## Ppp2r1a – Serine/threonine-protein phosphatase 2A 65 kDa regulatory subunit A alpha isoform, Mus musculus (entries 1 to 284 of 568)

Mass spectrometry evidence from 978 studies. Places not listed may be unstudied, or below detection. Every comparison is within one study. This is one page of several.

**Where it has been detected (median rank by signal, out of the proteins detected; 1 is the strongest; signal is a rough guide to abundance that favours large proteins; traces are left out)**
  KPK cells [no. 49 of 3700 (1 study)]
  primary neurons [no. 60 of 5000 (2 studies, 53 to 68)]
  mixed forebrain culture [no. 65 of 3300 (1 study)]
  hippocampal neurons [no. 110 of 7300 (2 studies, 81 to 150)]
  iKras PDAC cells [no. 96 of 5100 (1 study)]
  cortical neurons [no. 100 of 4900 (9 studies, middle half 84 to 160)]
  cortical neurons (Mus musculus with West Nile virus) [no. 100 of 4800 (1 study)]
  somites [no. 140 of 7500 (1 study)]
  neocortex [no. 110 of 5100 (1 study)]
  preosteoclasts [no. 120 of 5600 (1 study)]
  cortico-hippocampal neurons [no. 100 of 3800 (1 study)]
  olfactory bulb [no. 100 of 3600 (3 studies, 65 to 180)]
  anterior presomitic mesoderm [no. 150 of 7500 (1 study)]
  MutuDC cells [no. 140 of 6400 (1 study)]
  bone marrow inflammatory monocytes [no. 150 of 6700 (1 study)]
  liver endothelial cells [no. 120 of 4100 (1 study)]
  3T3-L1 adipocytes [no. 99 of 3000 (1 study)]
  peripheral nerve [no. 100 of 2900 (1 study)]
  midbrain [no. 130 of 5100 (1 study)]
  naive CD4+ T cells [no. 110 of 3500 (4 studies, 100 to 150)]
  AML cells [no. 140 of 5600 (1 study)]
  posterior presomitic mesoderm [no. 160 of 7400 (1 study)]
  thalamus [no. 140 of 5200 (2 studies, 130 to 150)]
  striatum [no. 140 of 4700 (11 studies, middle half 96 to 160)]
  cerebral cortex [no. 130 of 4400 (16 studies, middle half 110 to 170)]
  KP-1 cells [no. 120 of 3600 (1 study)]
  prefrontal cortex [no. 150 of 5600 (4 studies, 120 to 210)]
  glomeruli [no. 210 of 9700 (1 study)]
  blood progenitor cells [no. 190 of 8300 (1 study)]
  cortical cultures (Mus musculus with Human alphaherpesvirus 1) [no. 140 of 4100 (1 study)]
  brainstem [no. 150 of 5000 (2 studies, 140 to 160)]
  brain [no. 140 of 4400 (48 studies, middle half 120 to 200)]
  activated B cells [no. 190 of 7800 (2 studies, 96 to 290)]
  hypothalamus [no. 140 of 3900 (9 studies, middle half 120 to 220)]
  medial prefrontal cortex [no. 110 of 2400 (1 study)]
  corpus callosum [no. 160 of 5100 (2 studies, 110 to 200)]
  hippocampal slice culture [no. 95 of 1800 (1 study)]
  gastruloids [no. 160 of 5000 (1 study)]
  suprachiasmatic nucleus [no. 90 of 1500 (1 study)]
  neural retina [no. 190 of 6200 (2 studies, 140 to 230)]
  hippocampus [no. 150 of 4000 (48 studies, middle half 100 to 200)]
  bEnd.3 cells [no. 180 of 5300 (2 studies, 79 to 290)]
  cultured hippocampal neurons [no. 170 of 4400 (1 study)]
  lens [no. 140 of 3100 (2 studies, 72 to 210)]
  Ba/F3 cells [no. 180 of 4900 (3 studies, 170 to 210)]
  thymus [no. 230 of 7800 (3 studies, 190 to 310)]
  frontal cortex [no. 170 of 4200 (3 studies, 160 to 170)]
  head [no. 200 of 5800 (1 study)]
  Th2 cells [no. 220 of 7200 (2 studies, 150 to 300)]
  cortex [no. 130 of 2500 (5 studies, 70 to 420)]
  hippocampal CA pyramidal cell layer [no. 170 of 3800 (1 study)]
  lung fibroblasts [no. 230 of 7100 (1 study)]
  ventral tegmental area [no. 160 of 3200 (1 study)]
  nucleus accumbens [no. 120 of 1700 (4 studies, 100 to 140)]
  neural progenitor cells [no. 140 of 2400 (3 studies, 120 to 360)]
  LM3 cells [no. 210 of 5800 (1 study)]
  middle cerebral artery [no. 94 of 1100 (1 study)]
  Pfa1 cells [no. 180 of 4100 (1 study)]
  ovary [no. 240 of 6900 (2 studies, 230 to 250)]
  activated CD4+ T cells [no. 200 of 4600 (2 studies, 190 to 210)]
  lung neutrophils [no. 190 of 4000 (2 studies, 160 to 210)]
  caudate putamen [no. 110 of 1500 (1 study)]
  spleen B cells [no. 230 of 5900 (2 studies, 200 to 260)]
  spinal cord stem cell cultures [no. 210 of 4900 (1 study)]
  lens fiber cells [no. 150 of 2300 (1 study)]
  colon (Mus musculus with Citrobacter rodentium) [no. 210 of 4700 (1 study)]
  late 1-cell embryo [no. 220 of 5200 (2 studies, 200 to 240)]
  CLU177 cells [no. 200 of 4100 (1 study)]
  bone marrow neutrophils [no. 190 of 3700 (4 studies, 150 to 440)]
  MPC3 cells [no. 160 of 2500 (1 study)]
  embryonic cerebral cortex [no. 250 of 6200 (2 studies, 200 to 300)]
  bone marrow pro/pre-B cells [no. 200 of 4200 (1 study)]
  spermatocytes [no. 260 of 7000 (1 study)]
  activated T cells [no. 150 of 2300 (1 study)]
  kidney medullary cells [no. 210 of 4200 (1 study)]
  dentate gyrus [no. 200 of 3800 (2 studies, 170 to 220)]
  distal colon [no. 250 of 6000 (1 study)]
  spinal cord neural stem cells [no. 240 of 5400 (1 study)]
  spleen T cells [no. 190 of 3300 (1 study)]
  T-cell blasts [no. 210 of 4100 (1 study)]
  NCU10K cells [no. 200 of 3600 (1 study)]
  bone marrow monocytes [no. 210 of 4100 (1 study)]
  monocytic MDSCs [no. 140 of 1900 (1 study)]
  forebrain excitatory neurons [no. 230 of 4700 (1 study)]
  neural stem cells [no. 200 of 3600 (4 studies, 91 to 260)]
  proximal colon [no. 260 of 5900 (1 study)]
  cortical thymic epithelial cells [no. 180 of 2900 (1 study)]
  ventral mesencephalon [no. 130 of 1500 (1 study)]
  fetal liver HSPCs [no. 210 of 3800 (1 study)]
  pericytes [no. 240 of 5000 (1 study)]
  blood basophils [no. 210 of 3700 (1 study)]
  muscle [no. 200 of 3500 (3 studies, 200 to 310)]
  LLC cells [no. 260 of 5500 (1 study)]
  embryo [no. 260 of 5400 (2 studies, 180 to 330)]
  cerebellum [no. 210 of 3600 (11 studies, middle half 180 to 240)]
  dentate gyrus granule cell layer [no. 210 of 3700 (1 study)]
  rectus femoris muscle [no. 180 of 2700 (1 study)]
  fibroblasts [no. 280 of 6400 (2 studies, 160 to 400)]
  late 2-cell embryo [no. 260 of 5200 (2 studies, 230 to 280)]
  C2C12 cells [no. 280 of 6100 (2 studies, 240 to 310)]
  alveolar type 2 cells [no. 220 of 3700 (1 study)]
  MII oocytes [no. 220 of 3800 (4 studies, 200 to 270)]
  mIMCD-3 cells [no. 250 of 5100 (2 studies, 250 to 260)]
  spinal cord macrophages [no. 330 of 8400 (1 study)]
  liver sinusoidal endothelial cells [no. 290 of 6500 (1 study)]
  motor cortex [no. 160 of 2100 (1 study)]
  γδT17 cells [no. 280 of 6100 (1 study)]
  large intestine [no. 310 of 7300 (1 study)]
  retinal progenitor cells [no. 250 of 4700 (1 study)]
  mini-oocytes [no. 280 of 6000 (1 study)]
  muscle satellite cells [no. 190 of 2700 (1 study)]
  MEF cells [no. 260 of 5100 (1 study)]
  medial forebrain bundle [no. 140 of 1500 (1 study)]
  B16 cells [no. 280 of 5600 (1 study)]
  podocytes [no. 270 of 5500 (2 studies, 210 to 340)]
  embryo head [no. 320 of 7400 (1 study)]
  skin fibroblasts [no. 280 of 5400 (1 study)]
  intestinal organoids [no. 250 of 4600 (3 studies, 240 to 290)]
  RAW264.7 cells (Mus musculus with Streptococcus suis) [no. 200 of 2800 (1 study)]
  preMegE bone marrow progenitors [no. 250 of 4200 (1 study)]
  peritoneal mast cells [no. 260 of 4700 (1 study)]
  lung [no. 270 of 5000 (22 studies, middle half 230 to 360)]
  forepaw [no. 230 of 3500 (1 study)]
  left ventricle [no. 260 of 4600 (7 studies, 160 to 700)]
  AML12 cells [no. 250 of 4100 (3 studies, 240 to 410)]
  nucleus pulposus [no. 250 of 4300 (1 study)]
  lung tumor [no. 270 of 5000 (2 studies, 180 to 370)]
  cytotoxic T cells [no. 320 of 6600 (5 studies, 260 to 320)]
  pluripotent stem cells [no. 330 of 7000 (1 study)]
  full-grown oocytes [no. 220 of 3200 (2 studies, 220 to 230)]
  forebrain [no. 270 of 4700 (2 studies, 120 to 420)]
  retina [no. 220 of 3000 (16 studies, middle half 190 to 300)]
  preCFU-E bone marrow progenitors [no. 270 of 4400 (1 study)]
  macrophages [no. 300 of 5500 (2 studies)]
  subcutaneous adipose tissue [no. 320 of 6200 (2 studies, 300 to 340)]
  circle of Willis [no. 260 of 4000 (1 study)]
  spinal cord [no. 230 of 3300 (6 studies, 170 to 380)]
  spermatogonia [no. 320 of 5900 (2 studies, 190 to 450)]
  embryonic stem cells [no. 290 of 4900 (26 studies, middle half 190 to 410)]
  oocytes and preimplantation embryos [no. 220 of 2600 (1 study)]
  Hoxb8-derived neutrophils [no. 260 of 3900 (1 study)]
  ML-1 cells [no. 350 of 7000 (1 study)]
  B cells [no. 330 of 6000 (3 studies, 220 to 610)]
  gonadal adipose tissue [no. 340 of 6400 (1 study)]
  flexor digitorum brevis muscle [no. 180 of 1700 (1 study)]
  J774A.1 cells [no. 330 of 5900 (1 study)]
  thoracic aorta [no. 390 of 7900 (1 study)]
  dorsal root ganglion [no. 390 of 7900 (3 studies, 270 to 500)]
  Neuro-2a cells [no. 320 of 5200 (4 studies, 190 to 580)]
  cecum [no. 280 of 4200 (1 study)]
  small cell lung cancer cells [no. 330 of 5700 (1 study)]
  right ventricle [no. 300 of 4800 (4 studies, 270 to 660)]
  small intestine [no. 340 of 6000 (2 studies, 310 to 370)]
  germinal vesicle oocytes [no. 270 of 3800 (2 studies, 260 to 280)]
  reprogrammed hepatocytes [no. 270 of 3800 (1 study)]
  paw skin [no. 370 of 6900 (2 studies, 290 to 450)]
  glomerular endothelial cells [no. 280 of 4000 (1 study)]
  natural killer cells [no. 310 of 4600 (2 studies, 250 to 360)]
  muscle-tendon junction [no. 270 of 3400 (1 study)]
  embryonic fibroblasts [no. 310 of 4700 (25 studies, middle half 230 to 410)]
  Hoxb8 progenitor cells [no. 320 of 4800 (1 study)]
  NIH-3T3 cells [no. 300 of 4300 (9 studies, middle half 250 to 320)]
  bone marrow [no. 310 of 4400 (4 studies, 120 to 480)]
  BMA3.1A7 cells [no. 350 of 5500 (1 study)]
  synovial fluid [no. 210 of 2000 (1 study)]
  Hepa 1-6 cells [no. 370 of 6100 (2 studies, 180 to 560)]
  kidney glomerulus [no. 440 of 8800 (1 study)]
  CD8+ T cells [no. 380 of 6500 (15 studies, middle half 350 to 450)]
  spleen [no. 370 of 6100 (13 studies, middle half 220 to 480)]
  sciatic nerve [no. 350 of 5500 (6 studies, 120 to 570)]
  CD4+ T cells [no. 370 of 6100 (9 studies, middle half 340 to 470)]
  primary myoblasts [no. 340 of 5000 (2 studies, 300 to 380)]
  stomach [no. 420 of 7700 (3 studies, 370 to 420)]
  heart infarct border zone [no. 260 of 2900 (1 study)]
  immortalized macrophages [no. 280 of 3400 (2 studies, 190 to 380)]
  CT26 cells [no. 220 of 2100 (1 study)]
  B16-F10 cells [no. 420 of 7400 (1 study)]
  visceral adipose tissue [no. 390 of 6300 (2 studies, 370 to 400)]
  cardiac endothelial cells [no. 230 of 2100 (1 study)]
  Hoxb8-derived macrophages [no. 350 of 5100 (2 studies, 290 to 420)]
  IMG microglial cells [no. 430 of 7700 (2 studies, 320 to 550)]
  immortalized bone marrow-derived macrophages [no. 330 of 4400 (5 studies, 110 to 470)]
  peritoneal exudate cells [no. 340 of 4700 (1 study)]
  alveolar macrophages [no. 320 of 4000 (1 study)]
  heart left ventricle [no. 270 of 2900 (7 studies, 140 to 310)]
  osteoclasts [no. 300 of 3400 (1 study)]
  tenocytes [no. 400 of 6200 (1 study)]
  back skin [no. 310 of 3600 (1 study)]
  soleus muscle [no. 310 of 3500 (8 studies, middle half 240 to 400)]
  cardiac outflow tract [no. 410 of 6200 (1 study)]
  pancreatic epithelial cells [no. 380 of 5400 (1 study)]
  RIL-175 cells [no. 230 of 1900 (1 study)]
  1-cell embryo [no. 240 of 2000 (2 studies, 210 to 260)]
  BV-2 cells [no. 410 of 6000 (5 studies, 230 to 470)]
  induced regulatory T cells [no. 320 of 3800 (1 study)]
  colon [no. 300 of 3300 (12 studies, middle half 270 to 360)]
  activated splenocytes [no. 380 of 5000 (1 study)]
  J774A.1 macrophages [no. 53 of 98 (1 study)]
  pre-B cells [no. 300 of 3000 (2 studies, 250 to 340)]
  small mesenteric artery [no. 180 of 1100 (1 study)]
  calvarial osteoblasts [no. 380 of 4800 (1 study)]
  CGR8 cells [no. 420 of 6000 (1 study)]
  astrocytes [no. 450 of 6800 (2 studies, 240 to 650)]
  cortical projection neurons [no. 200 of 1400 (1 study)]
  aortic root [no. 270 of 2400 (1 study)]
  subcutaneous white adipose tissue [no. 420 of 5900 (2 studies, 420 to 430)]
  triceps brachii muscle [no. 250 of 2000 (1 study)]
  diaphragm [no. 440 of 6100 (1 study)]
  bone marrow-derived macrophages [no. 340 of 3600 (13 studies, middle half 190 to 410)]
  granulosa cells [no. 320 of 3200 (1 study)]
  splenic CD4+ T cells [no. 230 of 1700 (1 study)]
  leukemia stem cells [no. 440 of 6100 (2 studies, 420 to 460)]
  T cells [no. 400 of 5100 (4 studies, 260 to 420)]
  naive CD8+ T cells [no. 390 of 4700 (2 studies, 360 to 420)]
  TtT/GF cells [no. 250 of 2000 (1 study)]
  Pfa1 embryonic fibroblasts [no. 250 of 1900 (1 study)]
  Purkinje cells [no. 300 of 2600 (1 study)]
  2-cell embryo [no. 250 of 1800 (2 studies, 220 to 270)]
  cultured microglia [no. 490 of 7000 (1 study)]
  blastocyst [no. 380 of 4200 (5 studies, 280 to 580)]
  testis [no. 420 of 5200 (9 studies, middle half 340 to 560)]
  cochlea [no. 210 of 1300 (1 study)]
  tail tendon [no. 280 of 2300 (1 study)]
  8-cell embryo [no. 260 of 1900 (4 studies, 230 to 300)]
  epididymal white adipose tissue [no. 400 of 4600 (4 studies, 190 to 450)]
  RAW264.7 cells [no. 370 of 3800 (6 studies, 230 to 1400)]
  embryonic heart ventricle [no. 130 of 500 (1 study)]
  MIN6 cells [no. 450 of 5600 (2 studies, 300 to 600)]
  extensor digitorum longus muscle [no. 350 of 3400 (2 studies, 180 to 510)]
  cortical GFP-negative cells [no. 380 of 3900 (2 studies, 350 to 400)]
  gastrocnemius muscle [no. 310 of 2700 (7 studies, 150 to 370)]
  adipose tissue [no. 480 of 6500 (1 study)]
  muscle stem cells [no. 460 of 5900 (2 studies, 400 to 520)]
  bone marrow-derived macrophages (Mus musculus with Mycobacterium avium) [no. 280 of 2100 (1 study)]
  rod photoreceptors [no. 200 of 1100 (1 study)]
  pancreatic cancer cells [no. 510 of 7100 (1 study)]
  oocytes [no. 270 of 2000 (9 studies, middle half 190 to 360)]
  cortical cultures [no. 320 of 2700 (2 studies, 140 to 490)]
  mesangial cells [no. 360 of 3500 (1 study)]
  gonadal white adipocytes [no. 540 of 7600 (1 study)]
  blood myeloid cells [no. 480 of 6000 (1 study)]
  hepatoma cells [no. 580 of 8600 (1 study)]
  brown adipose tissue [no. 360 of 3300 (11 studies, middle half 300 to 440)]
  jejunum [no. 420 of 4500 (4 studies, 150 to 2400)]
  quadriceps muscle [no. 350 of 3100 (3 studies, 280 to 380)]
  lung adenocarcinoma cells [no. 470 of 5500 (1 study)]
  microglia [no. 470 of 5600 (10 studies, middle half 340 to 580)]
  4-cell embryo [no. 260 of 1700 (4 studies, 230 to 290)]
  neuroblastoma tumor [no. 580 of 8200 (2 studies, 380 to 770)]
  metaphase II oocytes [no. 260 of 1600 (1 study)]
  lymph node T cells [no. 530 of 7000 (1 study)]
  brain endothelial cells [no. 350 of 3100 (7 studies, 120 to 530)]
  heart [no. 370 of 3300 (40 studies, middle half 290 to 420)]
  cortical astrocytes [no. 400 of 3900 (2 studies, 180 to 620)]
  tibialis anterior muscle [no. 280 of 1900 (4 studies, 170 to 410)]
  skeletal muscle [no. 360 of 3000 (18 studies, middle half 280 to 380)]
  marginal zone B cells [no. 460 of 4900 (1 study)]
  aorta [no. 350 of 2800 (6 studies, 240 to 570)]
  splenic marginal zone B cells [no. 460 of 4900 (1 study)]
  plantaris muscle [no. 120 of 300 (1 study)]
  NSC-34 cells [no. 540 of 6300 (1 study)]
  Y1 cells [no. 400 of 3400 (1 study)]
  intestine [no. 540 of 6000 (4 studies, 440 to 850)]
  right atrium [no. 520 of 5500 (2 studies, 210 to 820)]
  Th17 cells [no. 470 of 4600 (2 studies, 230 to 710)]
  peritoneal macrophages [no. 580 of 6800 (1 study)]
  dorsal root ganglion macrophages [no. 300 of 1900 (1 study)]
  colon epithelial cells [no. 480 of 4700 (5 studies, 190 to 660)]
  sperm [no. 450 of 4200 (3 studies, 280 to 550)]
  left atrium [no. 510 of 5300 (2 studies, 200 to 820)]
  pancreas [no. 590 of 7000 (3 studies, 530 to 610)]
  GT1-7 cells [no. 430 of 3700 (1 study)]
  pancreatic islets [no. 540 of 5700 (6 studies, 190 to 650)]
  glomerulus [no. 460 of 4200 (5 studies, 210 to 620)]
  gastric epithelial cells [no. 470 of 4400 (1 study)]
  renal proximal tubule cells [no. 330 of 2000 (1 study)]
  EpH4 cells [no. 310 of 1800 (1 study)]
  mast cells [no. 600 of 6600 (1 study)]
  cone photoreceptors [no. 250 of 1100 (1 study)]
  skin [no. 390 of 2600 (4 studies, 320 to 470)]
  intestinal epithelial cells [no. 650 of 7300 (1 study)]
  C2C12 myoblasts [no. 320 of 1700 (1 study)]
  bone marrow-derived dendritic cells [no. 420 of 2900 (2 studies, 320 to 520)]
  colon crypt stem cells [no. 310 of 1600 (1 study)]